**Med14 (Mediator of RNA polymerase II transcription subunit 14) in Mus musculus**

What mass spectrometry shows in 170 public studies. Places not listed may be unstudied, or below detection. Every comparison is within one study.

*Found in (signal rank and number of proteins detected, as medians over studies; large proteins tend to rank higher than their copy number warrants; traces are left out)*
- lung adenocarcinoma cells: no. 540 of 5500 (1 study)
- ML-1 cells: no. 1500 of 7000 (1 study)
- pancreatic cancer cells: no. 1700 of 7100 (1 study)
- B16-F10 cells: no. 2100 of 7400 (1 study)
- fetal liver HSPCs: no. 1500 of 3800 (1 study)
- ovary: no. 2200 of 7900 (1 study)
- B cells: no. 2000 of 6800 (2 studies, 780 to 3300)
- lineage-negative bone marrow cells: no. 1600 of 4000 (1 study)
- Th2 cells: no. 2200 of 7200 (2 studies, 1600 to 2900)
- embryo head: no. 2300 of 7400 (1 study)
- KP-1 cells: no. 1700 of 3600 (1 study)
- MutuDC cells: no. 2300 of 6400 (1 study)
- Hepa 1-6 cells: no. 2700 of 7800 (1 study)
- MIN6 cells: no. 2900 of 8300 (1 study)
- hepatoma cells: no. 3100 of 8600 (1 study)
- KPK cells: no. 2000 of 3700 (1 study)
- anterior presomitic mesoderm: no. 2900 of 7500 (1 study)
- activated B cells: no. 2900 of 7800 (2 studies, 2500 to 3400)
- Th17 cells: no. 2600 of 6000 (1 study)
- somites: no. 2900 of 7500 (1 study)
- spleen B cells: no. 2600 of 5900 (2 studies, 2400 to 2800)
- glomeruli: no. 3400 of 9700 (1 study)
- neocortex: no. 2500 of 5100 (1 study)
- posterior presomitic mesoderm: no. 3000 of 7400 (1 study)
- Ba/F3 cells: no. 2600 of 5300 (2 studies, 1900 to 3200)
- primary neurons: no. 3400 of 9200 (1 study)
- blood progenitor cells: no. 3200 of 8300 (1 study)
- neural stem cells: no. 2900 of 6500 (2 studies, 2600 to 3200)
- Hoxb8 progenitor cells: no. 2500 of 4800 (1 study)
- retinal progenitor cells: no. 2600 of 4700 (1 study)
- head: no. 2900 of 5800 (1 study)
- MH22a cells: no. 3000 of 6300 (1 study)
- CD4+ T cells: no. 3200 of 7100 (7 studies, 2300 to 4200)
- lymph node T cells: no. 3200 of 7000 (1 study)
- thymus: no. 3400 of 7900 (2 studies, 2600 to 4200)
- spleen: no. 3600 of 8600 (3 studies, 3000 to 4900)
- colon epithelium (Mus musculus with Citrobacter rodentium): no. 3100 of 6300 (1 study)
- embryonic stem cells: no. 3000 of 5700 (12 studies, middle half 2800 to 3600)
- cortical neurons (Mus musculus with West Nile virus): no. 2700 of 4800 (1 study)
- T cells: no. 3300 of 6800 (2 studies, 3200 to 3300)
- AML cells: no. 3000 of 5600 (1 study)
- fibroblasts: no. 3200 of 6400 (2 studies, 2400 to 4000)
- colon epithelial cells: no. 3100 of 5800 (4 studies, 2600 to 3700)
- iKras PDAC cells: no. 2900 of 5100 (1 study)
- activated CD4+ T cells: no. 2800 of 4600 (2 studies, 2600 to 2900)
- CLU177 cells: no. 2600 of 4100 (1 study)
- cortical neurons: no. 3200 of 5900 (4 studies, 2600 to 3300)
- podocytes: no. 3600 of 7400 (1 study)
- activated splenocytes: no. 2900 of 5000 (1 study)
- naive CD4+ T cells: no. 2800 of 4500 (1 study)
- LLC cells: no. 3100 of 5500 (1 study)
- striatum: no. 3900 of 8300 (2 studies, 3300 to 4600)
- cytotoxic T cells: no. 3500 of 6700 (4 studies, 3100 to 3700)
- embryonic fibroblasts: no. 3600 of 6700 (13 studies, middle half 3300 to 3900)
- muscle stem cells: no. 3400 of 5900 (2 studies, 3300 to 3400)
- MEF cells: no. 3200 of 5100 (1 study)
- NIH-3T3 cells: no. 3500 of 6200 (2 studies, 2400 to 4700)
- small cell lung cancer cells: no. 3400 of 5700 (1 study)
- naive CD8+ T cells: no. 2900 of 4300 (1 study)
- T-cell blasts: no. 2900 of 4100 (1 study)
- mIMCD3 cells: no. 3300 of 5400 (1 study)
- bone marrow neutrophils: no. 3000 of 4200 (1 study)
- bone marrow inflammatory monocytes: no. 3700 of 6700 (1 study)
- embryo: no. 3500 of 5700 (1 study)
- gastruloids: no. 3500 of 5500 (1 study)
- spinal cord stem cell cultures: no. 3300 of 4900 (1 study)
- pluripotent stem cells: no. 3900 of 7000 (1 study)
- spermatogonia: no. 4100 of 7300 (1 study)
- spinal cord macrophages: no. 4300 of 8400 (1 study)
- CD8+ T cells: no. 3900 of 6800 (10 studies, middle half 3700 to 4100)
- LM3 cells: no. 3700 of 5800 (1 study)
- microglia: no. 4000 of 7000 (3 studies, 3500 to 4200)
- retina: no. 4100 of 7300 (3 studies, 4000 to 4600)
- B16 cells: no. 3700 of 5600 (1 study)
- bone marrow-derived macrophages: no. 4400 of 7800 (3 studies, 3600 to 5300)
- embryonic cerebral cortex: no. 4000 of 6200 (2 studies, 3500 to 4400)
- N9 microglia: no. 4000 of 6300 (1 study)
- ileum: no. 4000 of 6100 (1 study)
- primary myoblasts: no. 4000 of 6000 (1 study)
- preosteoclasts: no. 3900 of 5600 (1 study)
- hippocampus: no. 4600 of 7800 (2 studies, 4500 to 4600)
- intestinal epithelial cells: no. 4400 of 7300 (1 study)
- colon: no. 5100 of 9400 (2 studies, 4400 to 5700)
- NSC-34 cells: no. 4200 of 6300 (1 study)
- pancreatic islets: no. 4900 of 8500 (2 studies, 4200 to 5600)
- E0771 cells: no. 4200 of 6000 (1 study)
- brain: no. 5300 of 9400 (3 studies, 1600 to 6700)
- lung fibroblasts: no. 4600 of 7100 (1 study)
- hematopoietic progenitor cells: no. 4400 of 6600 (1 study)
- γδT17 cells: no. 4300 of 6100 (1 study)
- C2C12 cells: no. 4700 of 7200 (1 study)
- brain endothelial cells: no. 4700 of 7200 (1 study)
- pancreas: no. 4800 of 7400 (2 studies, 4800 to 4900)
- small intestine: no. 4700 of 6900 (1 study)
- IMG microglial cells: no. 5000 of 7700 (2 studies, 4900 to 5100)
- hippocampal neurons: no. 4900 of 7300 (2 studies, 4400 to 5400)
- lung: no. 5600 of 9100 (3 studies, 4900 to 5800)
- forebrain: no. 5200 of 7600 (1 study)
- kidney: no. 5700 of 8700 (2 studies, 4600 to 6800)
- liver: no. 5800 of 8600 (5 studies, 3600 to 7100)
- BV-2 cells: no. 5600 of 8100 (1 study)

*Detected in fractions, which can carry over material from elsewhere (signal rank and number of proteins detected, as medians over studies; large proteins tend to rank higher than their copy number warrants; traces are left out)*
- forebrain excitatory neurons, nucleus: no. 510 of 2100 (1 study)
- brain, pericentric heterochromatin: no. 740 of 2800 (1 study)
- embryonic stem cells, chromatin: no. 1300 of 7900 (1 study)
- C2C12 cells, nucleus: no. 1100 of 5800 (1 study)

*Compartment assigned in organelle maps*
- nucleus, including nuclear pore complex: cortical neurons

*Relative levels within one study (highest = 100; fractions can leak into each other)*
- fractions of neural stem cells: nucleus 100, whole 37, cytosol 25
- fractions of 4T1 cells: small extracellular vesicles 100, 2800 g pellet 41, large extracellular vesicles 36, blebbisomes 30

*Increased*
- wild-type C. rodentium-attached cells (6 dpi) vs uninfected — EpCAM+ colonic epithelial cells sorted from distal colon of C57BL/6 mice — 1.4-fold (n=3)
- CRM12 C. rodentium-attached cells (6 dpi) vs uninfected — EpCAM+ colonic epithelial cells sorted from distal colon of C57BL/6 mice — 1.4-fold (n=3)
- 48 h of epiblast-like cell induction vs untreated — mouse embryonic stem cells (E14TG2a) differentiated towards epiblast-like cells — 1.7-fold (n=4)
- 72 h of epiblast-like cell induction vs untreated — mouse embryonic stem cells (E14TG2a) differentiated towards epiblast-like cells — 1.7-fold (n=4)
- serum/LIF steady state vs 2iL ground state — mouse E14Tg2a embryonic stem cells — 1.7-fold (n=3)
- epiblast-like stem cells (72 h) vs 2iL ground state — mouse E14Tg2a embryonic stem cells — 2.6-fold (n=3)
- 2iL to serum/LIF for 3 days vs 2iL — mouse E14Tg2a embryonic stem cells — 1.6-fold (n=3)
- 2iL to serum/LIF for 7 days vs 2iL — mouse E14Tg2a embryonic stem cells — 2.3-fold (n=3)
- 72 h vs 0 h — mouse embryonic stem cell-derived gastruloids — 1.5-fold (n=3)
- zygotene vs leptotene spermatocytes — sorted male germ cells from mouse testis — 6.5-fold (n=3)

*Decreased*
- Compound 27 Elovl1 inhibitor (5 days) vs vehicle — cytoplasmic fraction of bone marrow cells from INR leukemic mice co-cultured with bone marrow endothelial cells — 1.9-fold (n=3)
- Compound 27 Elovl1 inhibitor (7 days) vs vehicle — membrane fraction of bone marrow cells from INR leukemic mice co-cultured with bone marrow endothelial cells — 1.6-fold (n=3)
- 4 weeks vs 1 week of age — kidney of C57BL/6J mice — 2.1-fold (n=10)
- early pachytene vs zygotene spermatocytes — sorted male germ cells from mouse testis — 6.3-fold (n=3)

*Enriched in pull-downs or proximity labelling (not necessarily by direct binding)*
- biotin-labelled p300 proximity pull-down vs no-biotin control — streptavidin pull-downs from mouse embryonic stem cells expressing a p300 proximity-labelling fusion — quantified only in Plus biotin (n=6)
- biotin-labelled p300 proximity pull-down vs no-biotin control — streptavidin pull-downs from mouse gastruloids expressing a p300 proximity-labelling fusion — quantified only in Plus biotin (n=3)

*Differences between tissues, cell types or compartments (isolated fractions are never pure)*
- nucleus vs whole cell input — mouse neural stem cells — 2.6-fold higher (n=4)
- nucleus vs cytosol — mouse neural stem cells — 3.7-fold higher (n=4)

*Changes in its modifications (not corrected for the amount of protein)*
- S1138 phosphorylation (A2ABV5): chronic insulin vs untreated, both unstimulated — mouse 3T3-L1 adipocytes differentiated in culture — 3.1-fold lower (n=4)
- S983 phosphorylation (A2ABV5): EPO vs untreated, wild-type JAK2 — mouse Ba/F3 pro-B cells expressing JAK2 — 2.9-fold higher (n=4)
- S983 phosphorylation (A2ABV5): ruxolitinib and EPO vs EPO alone, wild-type JAK2 — mouse Ba/F3 pro-B cells expressing JAK2 — quantified only in WT EPO (n=4)
- S992 phosphorylation (A2ABV5): ruxolitinib and EPO vs EPO alone, wild-type JAK2 — mouse Ba/F3 pro-B cells expressing JAK2 — 2.4-fold lower (n=4)
- S992 phosphorylation (A2ABV5): 32 °C vs 37 °C, both in 350 mOsm/l medium — quiescent primary lung fibroblasts from mice, grown to confluence in culture — 1.5-fold higher (n=2)